== pedE – Quinoprotein alcohol dehydrogenase PedE in Pseudomonas putida [Q88JH5] ==

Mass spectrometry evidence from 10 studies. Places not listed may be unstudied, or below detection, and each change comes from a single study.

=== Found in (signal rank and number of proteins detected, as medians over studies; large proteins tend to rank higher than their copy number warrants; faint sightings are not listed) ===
cultured cells	rank 700 of 1900 (9 studies, middle half 300 to 790)

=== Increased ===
cells of engineered Pseudomonas putida KT2440 strains; evolved strain LSM1 vs parental strain JE3692, both in high sugar mixture medium: 2.5-fold (n=4)
cells of engineered Pseudomonas putida KT2440 strains; high sugar mixture vs glucose minimal medium, evolved strain LSM1: 1.8-fold (n=4)
Pseudomonas putida KT2440 wild-type cells carrying plasmid pTE518; 1 g/L isoprenol vs glucose: quantified only in 1 g/L isoprenol (n=2)
Pseudomonas putida KT2440 wild-type cells carrying plasmid pTE518; 2 g/L isoprenol vs glucose: quantified only in 2 g/L isoprenol (n=2)
Pseudomonas putida KT2440 cultures; CRISPRi of PP_0226, PP_0597, PP_4678 vs control strain: 1.6-fold (n=3)

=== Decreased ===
Pseudomonas putida KT2440 cells; alkaline pretreated liquor vs M9 medium, day 5: 18-fold (n=2)
Pseudomonas putida KT2440 strain HGL0496 cultured in M9 glucose medium; isoprenol vs no isoprenol: 4.6-fold (n=3)
Pseudomonas putida KT2440 strain HGL0500 cultured in M9 glucose medium; isoprenol vs no isoprenol: 7.3-fold (n=3)
Pseudomonas putida KT2440 strain HGL0638 cultured in M9 glucose medium; isoprenol vs no isoprenol: 3.9-fold (n=3)
Pseudomonas putida KT2440 strain HGL0640 cultured in M9 glucose medium; isoprenol vs no isoprenol: 4-fold (n=3)
cells of engineered Pseudomonas putida KT2440 strains; evolved strain LSM1 vs parental strain JE3692, both in glucose minimal medium: 1.7-fold (n=4)
Pseudomonas putida KT2440 isoprenol-producing CRISPRi strains; CRISPRi of PP_0812, PP_0815 vs control strain: 21-fold (n=3)
Pseudomonas putida KT2440 isoprenol-producing CRISPRi strains; CRISPRi of PP_0812, PP_1769 vs control strain: 9.9-fold (n=3)
Pseudomonas putida KT2440 isoprenol-producing CRISPRi strains; CRISPRi of PP_0813, PP_0814 vs control strain: 5.8-fold (n=3)
Pseudomonas putida KT2440 CRISPRi strains engineered for isoprenol production; CRISPRi PP_0368+PP_0437 vs control strain: quantified only in control (n=3)
Pseudomonas putida KT2440 CRISPRi strains engineered for isoprenol production; CRISPRi PP_0368+PP_0751+PP_0812+PP_0815 vs control strain: 20-fold (n=3)
Pseudomonas putida KT2440 CRISPRi strains engineered for isoprenol production; CRISPRi PP_0368+PP_0751+PP_0812 vs control strain: 410-fold (n=3)
Pseudomonas putida KT2440 CRISPRi strains engineered for isoprenol production; CRISPRi PP_0368+PP_0751+PP_0813 vs control strain: quantified only in control (n=3); this study has 17 more such comparisons
Pseudomonas putida KT2440 cells; 50 uM PQQ vs DMSO, start-phase culture: 2.5-fold (n=4)
rhamnolipid-producing Pseudomonas putida JAG1 (KT2440 derivative) cells grown in M9 mineral medium; acetate vs glucose as sole carbon source: 2.2-fold (n=5)